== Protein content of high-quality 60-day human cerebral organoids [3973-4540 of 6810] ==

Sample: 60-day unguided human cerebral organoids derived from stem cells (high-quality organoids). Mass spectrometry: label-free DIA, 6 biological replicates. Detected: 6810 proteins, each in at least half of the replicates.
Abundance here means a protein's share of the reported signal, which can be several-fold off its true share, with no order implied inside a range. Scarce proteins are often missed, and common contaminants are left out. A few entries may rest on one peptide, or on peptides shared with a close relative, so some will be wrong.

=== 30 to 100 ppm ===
• ACSF3
• AP3B2
• BAG3
• BRAT1
• CHRAC1
• CSTF1
• DPH5
• FAAH
• FAM131A
• FECH
• FSD1L
• GCSH
• GTF3C2
• HSD17B8
• KIF1B
• MCCC1
• MORF4L2
• MSANTD2
• MTURN
• NCKIPSD
• NFU1
• PCID2
• PIK3C3
• RSU1
• RXRB
• SFXN3
• SLC1A5
• SNX30
• SRA1
• TBL3
• TIMM10
• YTHDC2
• ZNF618

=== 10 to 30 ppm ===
• ABHD11
• ACBD6
• ACBD7
• ACSF2
• ACTL6B
• ACVR2A
• ADA
• ADPGK
• AFG2B
• AGO2
• AGPAT3
• AK6
• AKTIP
• ALAD
• ALG6
• AMER2
• ANAPC1
• ANAPC13
• ANAPC4
• ANKHD1
• ANKRD13A
• ANKRD28
• ANTXR1
• ANXA1
• APH1A
• ARAF
• ARB2A
• ARHGAP5
• ARHGEF10L
• ARHGEF2
• ARL10
• ARL14EP
• ARL15
• ARL6IP4
• ARL6IP6
• ARRB2
• ASCC2
• ASCC3
• ATAD2B
• ATG5
• ATG9A
• ATM
• ATP1B2
• ATP6V1C2
• ATP8A1
• AVL9
• B3GLCT
• BABAM1
• BAG4
• BCAR1
• BCHE
• BCKDHB
• BLOC1S2
• BOD1L1
• BPNT2
• BRD2
• BRD8
• C19orf47
• C1orf50
• C8orf33
• C8orf82
• CAAP1
• CAB39L
• CAMK4
• CAMKV
• CAMSAP1
• CAPN7
• CARD8
• CASP2
• CBX8
• CCDC134
• CCDC43
• CCDC8
• CCNB1
• CD46
• CD9
• CDC16
• CDC23
• CDC27
• CDC42EP1
• CDKN1B
• CDO1
• CELSR1
• CEP192
• CFAP298
• CGGBP1
• CHAF1B
• CHD1L
• CHN1
• CKS1B
• CLIP1
• CLPB
• CMIP
• CMSS1
• COG3
• COG7
• COG8
• COL26A1
• COL6A2
• COMT
• COPS7A
• COQ5
• CPE
• CRELD1
• CSRP1
• CST3
• CTBS
• CTR9
• CTSZ
• CUL7
• CWF19L1
• CXXC1
• CYB5R1
• DAAM1
• DAXX
• DCAF1
• DENND10
• DGCR8
• DHODH
• DHRS4
• DHX16
• DHX8
• DIP2A
• DIP2C
• DIPK2A
• DIRAS1
• DKK3
• DLGAP5
• DMTN
• DNAAF5
• DNAJC16
• DNAJC19
• DNAJC3
• DOCK3
• DPAGT1
• DPP6
• DUS2
• DYNC2I1
• DYNC2I2
• DYRK1B
• EDEM3
• EEF1AKMT2
• EEPD1
• EHD4
• EIF1AD
• EIF1B
• EIF2AK4
• EIF2B5
• EIF4ENIF1
• ELAC1
• ELAVL4
• ELP2
• EMC10
• EMC8
• ENOSF1
• EP400
• EPN2
• EPS8L2
• ERBB4
• ERC1
• ETFDH
• EVI5L
• EXOC3
• EXOG
• EXOSC5
• EZH2
• FAM91A1
• FANCI
• FARS2
• FBXL18
• FBXO2
• FBXO45
• FN3K
• FNBP1
• FNTA
• FRMD4A
• GAB1
• GABPA
• GALE
• GALNT7
• GGA2
• GGA3
• GGACT
• GGCX
• GGT7
• GLRX
• GLS
• GM2A
• GNE
• GNG8
• GOLGA4
• GOLM1
• GOLM2
• GOSR1
• GPATCH11
• GPATCH8
• GPCPD1
• GPN1
• GPRASP2
• GRB10
• GSDME
• GSTCD
• HABP4
• HACD2
• HEATR5B
• HEATR6
• HECTD4
• HEXIM1
• HIF1AN
• HINT3
• HMBOX1
• HPCAL4
• HS2ST1
• IBA57
• IFT46
• IFT52
• IFT80
• IGDCC4
• IGF1R
• IGFBP2
• IGSF21
• INPP5A
• INPPL1
• INTS10
• INTS14
• INTS4
• INTS5
• INTS6
• INTS7
• IPO13
• IREB2
• ISLR2
• ISOC2
• ISY1
• ITPK1
• JMJD6
• JUP
• KALRN
• KATNB1
• KCTD1
• KCTD5
• KDM5B
• KIAA0930
• KIF3C
• KIFC1
• KLHDC4
• KYAT1
• LAMA1
• LGALS1
• LGALSL
• LIMD2
• LMCD1
• LMNA
• LRATD2
• LSR
• LXN
• LYRM7
• MADD
• MAGT1
• MAOB
• MAP2K3
• MAP2K7
• MAP3K7
• MAP7
• MAPK11
• MAPK9
• MAZ
• MCAT
• MCU
• MDN1
• MEA1
• MED15
• METAP2
• METTL1
• METTL21A
• MFAP2
• MICAL3
• MLH1
• MLYCD
• MMTAG2
• MPHOSPH10
• MRPL21
• MRPL27
• MRPL3
• MRPL30
• MRPS10
• MRPS33
• MRTFB
• MSH3
• MSL1
• MTFP1
• MTHFR
• MTMR9
• MXRA7
• MYL6B
• MYO9B
• N4BP1
• NAXD
• NCK1
• NCOR2
• NCS1
• NEDD1
• NEK3
• NEK7
• NFXL1
• NFYA
• NHLRC3
• NID2
• NKIRAS2
• NOL6
• NOP9
• NQO2
• NRN1
• NRP2
• NSUN6
• NUB1
• NUBPL
• NUFIP2
• NUP42
• NVL
• OPCML
• OPTN
• OSBPL11
• OSCP1
• OTUD6B
• OTX1
• OXR1
• PACS1
• PARP2
• PATL1
• PAXBP1
• PCBP4
• PCP4L1
• PDE1C
• PDIA5
• PDLIM3
• PDLIM7
• PELO
• PHF10
• PHF2
• PHF23
• PHYKPL
• PICK1
• PIGG
• PIK3C2B
• PIKFYVE
• PITPNM1
• PLCH1
• PLEKHA5
• PLXDC2
• PLXNA2
• PMM1
• PNPLA8
• POLG
• POLR3B
• POLR3F
• POMK
• POP7
• POTEKP
• PPP2CA
• PPP2R1B
• PRH1
• PRMT3
• PRORP
• PRRT2
• PRTFDC1
• PSME4
• PTP4A1
• PTPMT1
• PTPRD
• PTPRZ1
• PUM2
• PUM3
• PUS1
• PYCR3
• PYGM
• RAB34
• RAB4B
• RAB9A
• RAB9B
• RABGEF1
• RAD9A
• RALGAPA1
• RAPGEF1
• RARS2
• RASAL2
• RASSF2
• RAVER2
• RBBP6
• RBM33
• RBMXL1
• RETSAT
• REXO2
• RFTN1
• RFX3
• RILPL1
• RIOK1
• RIPK1
• RMND5A
• RNASEH2A
• RNGTT
• ROCK1
• RRP1
• RTL8C
• RWDD4
• SAMD4B
• SCAF4
• SCFD2
• SCGN
• SCO1
• SCOC
• SEC14L2
• SEC24D
• SEC61A1
• SEPTIN8
• SERAC1
• SESN3
• SEZ6L2
• SFRP1
• SFXN2
• SH3BP4
• SIK3
• SIN3B
• SLC25A10
• SLC27A1
• SLC38A10
• SLC4A2
• SLC7A1
• SLMAP
• SMG9
• SMPD1
• SMUG1
• SNAP23
• SNX18
• SNX27
• SOX9
• SPATA33
• SPC25
• SRBD1
• STAMBP
• STARD10
• STAT5B
• STK11IP
• STK38
• STMN2
• SUPT4H1
• SZRD1
• TAOK2
• TBC1D23
• TBC1D7
• TBPL1
• TCAF1
• TCF25
• TELO2
• TERF2
• TEX264
• TFIP11
• TGFBRAP1
• TGOLN2
• TGS1
• TJAP1
• TM9SF1
• TM9SF2
• TMEM106B
• TMEM167A
• TMEM209
• TMEM230
• TMEM68
• TMEM94
• TNFAIP8
• TP53BP2
• TPPP
• TPRKB
• TRAF2
• TRAF3IP1
• TRAF6
• TRAPPC1
• TRAPPC2L
• TRIP10
• TRMT11
• TRMT1L
• TRMT2A
• TRPT1
• TSC22D1
• TSC22D2
• TSC22D4
• TTC27
• TTC9C
• TUSC2
• TUSC3
• UBAC2
• UBE2A
• UBR1
• UBXN6
• UCK1
• UCK2
• UQCRH
• URI1
• USP13
• USP15
• USP19
• USP28
• UTP14A
• UTP20
• VCPIP1
• VPS9D1
• VSNL1
• WASF1
• WASF3
• WASL
• WBP2
• WDR12
• WDR18
• WDR26
• WDR35
• WDR45B
• WDR70
• WRAP53
• XPNPEP3
• XPR1
• YEATS4
• YIF1A
• ZBTB8OS
• ZC3H7A
• ZDHHC13
• ZFYVE1
• ZHX2
• ZMYM4
• ZNF316
• ZNF385A
• ZNF512B
• ZNF574
• ZNF593
• ZNF598
• ZNF622